SDF2, Stromal cell-derived factor 2 in Macaca fascicularis [G7PTX8]

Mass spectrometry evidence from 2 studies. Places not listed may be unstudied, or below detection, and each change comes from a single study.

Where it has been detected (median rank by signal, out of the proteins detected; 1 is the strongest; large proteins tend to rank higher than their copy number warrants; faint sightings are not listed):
• cerebral cortex — no. 2400 of 5300 (1 study)
• spinal cord — no. 3100 of 5200 (1 study)

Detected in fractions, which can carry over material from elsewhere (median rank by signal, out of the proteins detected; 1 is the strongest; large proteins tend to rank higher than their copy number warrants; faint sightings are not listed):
• cerebral cortex, synaptosomes — no. 2300 of 7900 (1 study)